AP1S3 – AP-1 complex subunit sigma-3, Homo sapiens [Q96PC3]

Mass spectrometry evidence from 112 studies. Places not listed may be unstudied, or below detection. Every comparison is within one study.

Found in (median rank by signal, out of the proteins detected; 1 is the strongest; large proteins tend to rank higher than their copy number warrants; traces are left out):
KM12 cells [rank 1600 of 6700 (1 study)]
colon cancer cells [rank 2300 of 6100 (1 study)]
AGS cells [rank 2200 of 5300 (3 studies, 2000 to 3400)]
H441 cells [rank 2800 of 7600 (3 studies, 2000 to 4500)]
Calu-3 cells (Homo sapiens with Severe acute respiratory syndrome coronavirus 2) [rank 2800 of 7400 (4 studies, 2300 to 4600)]
jejunal enteroids [rank 2700 of 6700 (1 study)]
Caco-2 cells [rank 2400 of 5100 (2 studies, 1700 to 3000)]
Caco-2 cells (Homo sapiens with Severe acute respiratory syndrome coronavirus 2) [rank 2900 of 7400 (1 study)]
A431 cells [rank 3000 of 7900 (3 studies, 2900 to 5300)]
Calu-3 cells [rank 3000 of 7400 (2 studies, 2500 to 3500)]
pancreas [rank 2700 of 5400 (2 studies, 2500 to 2900)]
LNCaP cells [rank 3600 of 8800 (1 study)]
HCT116 cells [rank 3200 of 6700 (16 studies, middle half 2500 to 4000)]
PSN1 cells [rank 3700 of 8900 (1 study)]
Flp-In 293 cells [rank 3500 of 7700 (1 study)]
skin organoid epidermis [rank 3400 of 7100 (1 study)]
jejunal enterocytes [rank 3300 of 6200 (1 study)]
Panc-1 cells [rank 3800 of 7800 (3 studies, 3500 to 5400)]
intestinal organoid monolayers (Homo sapiens with microbial community) [rank 3400 of 6300 (1 study)]
OV231 cells [rank 3700 of 7200 (1 study)]
DLD-1 cells [rank 4100 of 8900 (3 studies, 4100 to 5000)]
HPAF-II cells [rank 3100 of 4900 (1 study)]
EGI-1 cells [rank 3400 of 5800 (1 study)]
OV81.2 cells [rank 3900 of 7200 (1 study)]
Capan-2 cells [rank 3300 of 4900 (1 study)]
NCI-H2030 cells [rank 3700 of 6200 (1 study)]
SW480 cells [rank 3500 of 5200 (1 study)]
proximal tubular epithelial cells [rank 3900 of 6400 (1 study)]
enteroids [rank 3900 of 6300 (1 study)]
Huh7 cells [rank 4500 of 8200 (3 studies, 2700 to 4700)]
A549 cells [rank 4500 of 8000 (7 studies, 3800 to 5900)]
jejunal mucosa [rank 4000 of 6400 (1 study)]
prostate cancer cells [rank 4900 of 9600 (1 study)]
HPAC cells [rank 3900 of 6100 (1 study)]
MV4-11 cells [rank 4600 of 8100 (2 studies, 4200 to 5000)]
GP2d cells [rank 4000 of 6200 (1 study)]
HepG2 cells [rank 4700 of 8200 (5 studies, 4700 to 5900)]
organotypic epidermis [rank 4300 of 6700 (1 study)]
PEO1 cells [rank 4200 of 6300 (1 study)]
MCF10A cells [rank 4500 of 7300 (4 studies, 4400 to 5800)]
HaCaT cells [rank 5000 of 9000 (2 studies, 4100 to 5900)]
PC-3 cells [rank 4800 of 8300 (2 studies, 4400 to 5300)]
SW620 cells [rank 4300 of 6500 (1 study)]
A549 cells (Homo sapiens with Simian adenovirus Y25 with Severe acute respiratory syndrome coronavirus 2) [rank 4300 of 6400 (1 study)]
colorectal cancer organoids [rank 4300 of 6400 (1 study)]
pancreatic cancer cells [rank 4300 of 6300 (1 study)]
SNU-C5 cells [rank 5000 of 8000 (1 study)]
BLM cells [rank 5000 of 7700 (1 study)]
MM.1S cells [rank 5000 of 7600 (2 studies, 4400 to 5500)]
SNU-C5 cells (Homo sapiens with Escherichia coli) [rank 5500 of 9100 (1 study)]
induced pluripotent stem cells [rank 5400 of 8700 (2 studies, 5100 to 5700)]
HEK293T cells [rank 5100 of 7800 (1 study)]
lymphoma cell lines [rank 5500 of 9100 (1 study)]
HEK293 cells [rank 5500 of 9000 (2 studies, 5200 to 5800)]
HT-29 cells [rank 5600 of 9100 (3 studies, 2600 to 5900)]
OVCAR-3 cells [rank 5500 of 8700 (2 studies, 4100 to 6800)]
SW1463 cells [rank 5500 of 8600 (1 study)]
melanoma cells [rank 5200 of 7400 (1 study)]
HEK293 Flp-In cells [rank 5600 of 8400 (1 study)]
NCI-H1975 cells [rank 5500 of 7900 (1 study)]
pancreatic tumor [rank 5700 of 8200 (2 studies, 5300 to 6000)]
SK-MEL-28 cells [rank 6700 of 11000 (1 study)]
LS180 cells [rank 7100 of 11000 (1 study)]

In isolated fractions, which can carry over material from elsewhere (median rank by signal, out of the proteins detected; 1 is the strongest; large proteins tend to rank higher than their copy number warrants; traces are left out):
RT4 cells, amyloid fraction [rank 300 of 1300 (1 study)]

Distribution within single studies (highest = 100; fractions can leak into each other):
pleura cancer cell lines 100, pancreas cancer cell lines 38, large intestine cancer cell lines 35, kidney cancer cell lines 34, down to bone cancer cell lines 18
CAL-33 cells 100, HEK293T cells 25, Jurkat cells 5, SK-N-AS cells 3
HCT116 cells 100, RPE1 cells 26, HEK293T cells 17, U2OS cells 11
HuH-1 cells 100, Huh-6 cells 75, HLF cells 55, HLE cells 52, down to SNU-387 cells 3

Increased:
human Calu-3 cells; SARS-CoV-2 infection (24 h) vs mock: 1.5-fold (n=3)
microdissected parenchymal regions of pancreas from pancreatic ductal adenocarcinoma patients; neoplastic parenchyma vs histologically healthy acinar parenchyma: 2.9-fold (n=9)
human HCT116 cells with auxin-inducible degron-tagged UPF1; auxin-induced UPF1 depletion (18 h) vs DMSO: 1.7-fold (n=5)
NP-40-insoluble fraction of human IMR90 lung fibroblasts; replicative senescent vs proliferative: 1.6-fold (n=4)
proliferative early-passage human IMR90 lung fibroblasts; Inflachromene (5 days) vs untreated: quantified only in Inflachromene (n=3)
H9 human embryonic stem cells differentiating into induced neurons by NGN2 induction; day 1 vs day 0 of neuronal differentiation: 3-fold (n=2)
H9 human embryonic stem cells differentiating into induced neurons by NGN2 induction; day 2 vs day 0 of neuronal differentiation: 2.2-fold (n=2)
H9 human embryonic stem cells differentiating into induced neurons by NGN2 induction; day 4 vs day 0 of neuronal differentiation: 1.5-fold (n=2)
human induced pluripotent stem cells 201B7 vs human dermal fibroblasts HDF1388 in culture; iPSC 201B7 vs parental dermal fibroblasts: quantified only in iPSC (n=3)
human induced pluripotent stem cells differentiated into keratinocytes in culture; day 17 of differentiation vs day 0: quantified only in Day 17 (n=5)
human induced pluripotent stem cells differentiated into keratinocytes in culture; passage 0 vs day 17 of differentiation: 1.7-fold (n=5)
human MCF7 breast cancer cells; tamoxifen-resistant (TAMR) vs parental, both serum-starved and unstimulated: 2.5-fold (n=3)
human MCF7 breast cancer cells; tamoxifen-resistant (TAMR) cells with 4-hydroxytamoxifen vs parental cells in normal medium: 1.9-fold (n=3)
human OCI-Ly8 diffuse large B cell lymphoma cells; EZH2 inhibitor vs DMSO: 2-fold (n=4)
human PANC-1 pancreatic cancer cells; RMC-7977 (24 h) vs DMSO: 1.6-fold (n=3)
human PANC-1 pancreatic cancer cells; RMC-7977 (168 h) vs DMSO: 1.7-fold (n=3)
pancreatic cells differentiated in vitro from human embryonic stem cell line HUES8; day 59 duct-like organoids vs day 13 pancreatic progenitors: 1.8-fold (n=3)
human naive pluripotent stem cells differentiated in 2D culture toward trophectoderm; 2% DMSO vs N2B27 medium without DMSO: 2-fold

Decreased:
human 22Rv1 prostate cancer cells vs human RWPE-1 benign prostate epithelial cells; 22Rv1 prostate cancer cells vs benign RWPE-1 cells, both in MEM: 2-fold (n=3)
human A673 Ewing sarcoma cells with doxycycline-inducible EWSR1-FLI1 shRNA; doxycycline-induced EWSR1-FLI1 knockdown vs untreated: 1.7-fold (n=3)
human HepG2 hepatoma cells; diclofenac vs DMSO vehicle: 2.3-fold (n=3)
H9 human embryonic stem cells differentiating into induced neurons by NGN2 induction; day 8 vs day 0 of neuronal differentiation: 2-fold (n=2)
H9 human embryonic stem cells differentiating into induced neurons by NGN2 induction; day 10 vs day 0 of neuronal differentiation: 2.9-fold (n=2)
H9 human embryonic stem cells differentiating into induced neurons by NGN2 induction; day 12 vs day 0 of neuronal differentiation: 2.6-fold (n=2)
human iPSC-derived cells carrying doxycycline-inducible NGN2, cultured feeder-free; day 7 of neuronal induction vs undifferentiated iPSCs: quantified only in iPSC (n=3)
human iPSC-derived cells carrying doxycycline-inducible NGN2, cultured feeder-free; day 14 of neuronal induction vs undifferentiated iPSCs: quantified only in iPSC (n=3)
fresh-frozen tumour tissue from patients with liver or bile duct cancers; hepatocellular carcinoma vs intrahepatic cholangiocarcinoma on normal liver: 8.1-fold (n=6)
early-stage non-small cell lung cancer tumours; squamous cell carcinoma vs adenocarcinoma: 1.3-fold (n=32)
early-stage non-small cell lung cancer tumours; large cell neuroendocrine carcinoma vs adenocarcinoma: 1.4-fold (n=10)
single human PC3 prostate cancer cells; cisplatin-induced drug-resistant cells vs parental: 1.9-fold (n=72)
laser-microdissected cells from formalin-fixed prostate tissue of a patient with signet ring cell carcinoma; signet ring carcinoma cells vs non-cancerous epithelial cells: 3.5-fold (n=3)

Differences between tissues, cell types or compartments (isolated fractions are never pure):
Homo sapiens; immortalized HCMEC/D3 cells vs primary HBMVEC: 14-fold higher (n=3)
Homo sapiens HEK293F cells; nuclear fraction vs cytoplasmic fraction: quantified only in cytoplasm input (n=4)